## Adam22 – Disintegrin and metalloproteinase domain-containing protein 22 in Mus musculus

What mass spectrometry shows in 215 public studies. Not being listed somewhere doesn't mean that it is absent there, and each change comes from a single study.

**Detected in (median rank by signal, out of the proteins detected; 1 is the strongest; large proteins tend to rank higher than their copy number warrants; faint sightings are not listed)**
• thalamus	#510 of 5200 (2 studies, 320 to 700)
• corpus callosum	#620 of 5100 (2 studies, 580 to 660)
• dentate gyrus	#540 of 3800 (2 studies, 490 to 590)
• hypothalamus	#620 of 5000 (8 studies, middle half 580 to 830)
• ventral tegmental area	#530 of 3200 (1 study)
• prefrontal cortex	#700 of 5600 (4 studies, 410 to 830)
• striatum	#680 of 4700 (11 studies, middle half 640 to 840)
• motor cortex	#480 of 2100 (1 study)
• cerebral cortex	#750 of 4500 (15 studies, middle half 490 to 900)
• cultured hippocampal neurons	#770 of 4400 (1 study)
• cerebellum	#820 of 4500 (10 studies, middle half 570 to 1100)
• brain	#820 of 4400 (46 studies, middle half 590 to 1100)
• hippocampus	#830 of 4200 (43 studies, middle half 690 to 1200)
• cortex	#780 of 3400 (4 studies, 430 to 1100)
• MIN6 cells	#1300 of 8300 (1 study)
• frontal cortex	#1100 of 5400 (2 studies, 810 to 1400)
• brainstem	#1100 of 5000 (2 studies, 800 to 1400)
• cerebrospinal fluid	#670 of 1800 (5 studies, 440 to 880)
• primary neurons	#1500 of 9200 (1 study)
• dorsal root ganglion	#1400 of 7900 (3 studies, 1400 to 4000)
• nucleus accumbens	#680 of 1700 (4 studies, 630 to 770)
• medial forebrain bundle	#650 of 1500 (1 study)
• mixed forebrain culture	#1000 of 3300 (1 study)
• caudate putamen	#700 of 1500 (1 study)
• medial prefrontal cortex	#900 of 2400 (1 study)
• hippocampal neurons	#1700 of 7300 (2 studies, 1400 to 2000)
• ventral mesencephalon	#790 of 1500 (1 study)
• circle of Willis	#1400 of 4000 (1 study)
• spinal cord	#1300 of 3300 (5 studies, 500 to 1900)
• olfactory bulb	#1600 of 4800 (2 studies, 1200 to 1900)
• cortico-hippocampal neurons	#1600 of 3800 (1 study)
• hippocampal graft (Homo sapiens with Mus musculus)	#2400 of 7600 (1 study)
• dentate gyrus granule cell layer	#1700 of 3700 (1 study)
• Purkinje cells	#1500 of 2600 (1 study)
• hippocampal CA pyramidal cell layer	#1800 of 3800 (1 study)
• sciatic nerve	#2500 of 6700 (4 studies, 2100 to 3400)
• cortical GFP-negative cells	#2200 of 4700 (1 study)
• cerebral microvessels	#1600 of 2300 (1 study)
• forebrain	#2300 of 4700 (2 studies, 920 to 3700)
• cortical neurons	#2800 of 6500 (4 studies, 1400 to 3700)
• midbrain	#2700 of 5100 (1 study)
• kidney glomerulus	#3600 of 8800 (1 study)
• astrocytes	#3300 of 6200 (1 study)
• retina	#3400 of 6700 (4 studies, 3100 to 4000)
• pancreatic islets	#4300 of 8500 (2 studies, 4200 to 4400)
• glomeruli	#5200 of 9700 (1 study)

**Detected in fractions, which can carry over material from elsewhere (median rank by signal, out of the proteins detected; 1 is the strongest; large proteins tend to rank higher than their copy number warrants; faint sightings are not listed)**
• brain and spinal cord, myelin	#200 of 4400 (1 study)
• brain, myelin	#130 of 1300 (2 studies, 100 to 160)
• forebrain, integral membranes	#180 of 1900 (1 study)
• brain, synaptoneurosomes	#280 of 4300 (1 study)
• brain, membranes	#290 of 3900 (3 studies, 220 to 370)
• prefrontal cortex, synaptic membranes	#260 of 3100 (1 study)
• hippocampus, synaptic membranes	#280 of 2900 (1 study)
• cerebellum, synaptic membranes	#340 of 3000 (1 study)
• striatum, synaptosomes	#560 of 7800 (1 study)
• brain, extracellular vesicles	#230 of 1300 (3 studies, 220 to 270)
• cerebral cortex, synaptosomes	#540 of 6400 (2 studies, 420 to 660)
• spinal cord, insoluble fraction	#420 of 3800 (1 study)
• cerebral cortex, synaptoneurosomes	#510 of 5500 (2 studies, 330 to 680)
• hippocampus, autophagic vesicles	#300 of 1800 (1 study)
• hippocampus, synaptosomes	#520 of 4800 (5 studies, 400 to 830)
• striatum synaptosomes, synaptosomes	#380 of 2500 (1 study)
• synaptosomes	#430 of 3000 (1 study)
• striatum, synaptic membranes	#420 of 2700 (2 studies, 290 to 540)
• brain, synaptic vesicles	#480 of 3100 (1 study)
• hippocampus, FACS-sorted mossy fiber synaptosomes	#430 of 2400 (1 study)
• brain, synaptosomes	#380 of 1800 (1 study)
• inferior colliculus, synaptosome-enriched P2 fraction	#680 of 4700 (1 study)
• hippocampus, P2 membrane fraction	#590 of 2900 (1 study)
• cerebral cortex, synaptic fraction	#450 of 1700 (1 study)
• brain, mitochondria	#610 of 2700 (2 studies, 480 to 750)
• frontal cortex, synaptosomes	#650 of 2800 (1 study)
• cerebral cortex, cytosol	#1200 of 8200 (1 study)
• cortical neuron neurites, neurites	#1200 of 4500 (1 study)
• hippocampus, cytosol	#1800 of 7800 (1 study)

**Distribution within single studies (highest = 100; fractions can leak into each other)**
• brain 100, kidney 20, liver 15
• brain 100, liver 21, kidney 17
• brain 100, spleen 5
• dorsal spinal cord 100, sciatic nerve 13, dorsal root ganglion 10, paw skin 3

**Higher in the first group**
• aged vs postnatal day 25 — brain of mice — 2.2× (n=3)
• 4 weeks vs 1 week of age — brain of C57BL/6J mice — 3.5× (n=9)
• pexidartinib (PLX3397) microglia depletion vs untreated control — cerebrospinal fluid of 3-month-old C57BL/6J mice — 1.7× (n=9)
• APP NL-G-F knock-in vs wild type, 12 months old — CD11b-positive microglia isolated from cerebrum of mice — 2.2× (n=3)

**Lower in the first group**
• A30P alpha-synuclein transgenic vs wild type, at 18 months of age — cerebrospinal fluid of mice — 1.8× (n=6)
• 4 weeks vs 1 week of age — kidney of C57BL/6J mice — 1.6× (n=10)

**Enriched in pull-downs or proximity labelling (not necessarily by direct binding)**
• astrocyte TurboID endfoot pull-down vs tdTomato control pull-down, both LPS-injected — streptavidin pull-downs of biotinylated proteins from isolated cortical blood vessels of adult mice with astrocyte-specific AAV expression — 3.9× (n=3)
• anti-RBM5 mouse antibody pull-down vs no-antibody control, R6/2 model — brain tissue of wild-type and R6/2 Huntington's disease model mice, co-immunoprecipitation — quantified only in HD RBM5 mouse Ab (n=4)
• PSD95 turboID vs cytosolic turboID — streptavidin pull-downs of biotinylated proteins from mouse cortical neurons — 2.4× (n=2)
• PSD95 turboID vs no turboID — streptavidin pull-downs of biotinylated proteins from mouse cortical neurons — 3.6× (n=2)
• anti-14-3-3θ pull-down vs rabbit IgG pull-down in Cre control mice — anti-14-3-3θ pull-downs from cortex of 3-month-old mice vs rabbit IgG control pull-downs from cortex of 3-month-old mice — quantified only in Cre control (n=12)
• PSD95 intrabody-TurboID vs control TurboID, wild-type mice, 1 month — biotinylated proteins captured from hippocampal CA1 pyramidal neurons of mice — 6.3× (n=4)
• PSD95 intrabody-TurboID vs control TurboID, AppNL-G-F mice, 1 month — biotinylated proteins captured from hippocampal CA1 pyramidal neurons of mice — 6.8× (n=4)
• PSD95 intrabody-TurboID vs control TurboID, wild-type mice, 6 months — biotinylated proteins captured from hippocampal CA1 pyramidal neurons of mice — 4.7× (n=4)
• PSD95 intrabody-TurboID vs control TurboID, AppNL-G-F mice, 6 months — biotinylated proteins captured from hippocampal CA1 pyramidal neurons of mice — 3.6× (n=4); this study has 3 more such comparisons
• PSD-targeted TurboID vs no TurboID — streptavidin pull-downs from somatosensory cortex of Tlx3-Cre mice (layer 5 IT neurons) — 4.8× (n=2)
• PSD-targeted TurboID vs cytoplasmic TurboID — streptavidin pull-downs from somatosensory cortex of Tlx3-Cre mice (layer 5 IT neurons) — 4.6× (n=3)
• PSD-targeted TurboID vs no TurboID — streptavidin pull-downs from somatosensory cortex of Sim1-Cre mice (layer 5 PT neurons) — 3.6× (n=2)
• PSD-targeted TurboID vs cytoplasmic TurboID — streptavidin pull-downs from somatosensory cortex of Sim1-Cre mice (layer 5 PT neurons) — 3.5× (n=3)
• APEX2 labeling vs APEX2-negative control — streptavidin pull-downs from striatum of adult mice with APEX2 expressed in dopaminergic neurons — quantified only in Str APEX2 (n=4)

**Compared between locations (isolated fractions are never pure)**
• brain capillary fraction vs whole brain lysate — Mus musculus — 4.6× lower (n=4)
• isolated brain endothelial cells vs full brain tissue — Mus musculus — 960× lower (n=4)
• GFP-positive interneurons vs GFP-negative cells, both sham — Mus musculus — 1.8× lower (n=6)
• dorsal spinal cord vs dorsal root ganglia — Mus musculus — 10× higher (n=6)
• kidney vs brain — Mus musculus — 5.1× lower (n=2)
• kidney vs brain — Mus musculus — 5.9× lower (n=2)
• liver vs brain — Mus musculus — 6.6× lower (n=2)
• liver vs brain — Mus musculus — 4.8× lower (n=2)

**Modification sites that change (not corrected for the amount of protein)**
• S806 phosphorylation (Q9R1V6): K3 tauopathy transgenic vs wild type, both vehicle-treated — brain hemispheres of mice — 1.6× higher (n=4)
• S810 phosphorylation (Q9R1V6): TrkC D240A;D242A knock-in vs wild type — cortex of 4-6 week-old mice — 1.5× lower (n=4)
• S860 phosphorylation (Q9R1V6): low dose SKF vs vehicle — striatum of mice — 2.7× lower (n=4)
• S864 phosphorylation (Q9R1V6): low dose SKF vs vehicle — striatum of mice — 2.7× lower (n=4)
• S871 phosphorylation (Q9R1V6): TrkC D240A;D242A knock-in vs wild type — cortex of 4-6 week-old mice — 1.3× lower (n=4)
• S896 phosphorylation (Q9R1V6): TrkC D240A;D242A knock-in vs wild type — hippocampus of 4-week-old mice — 1.4× higher (n=4)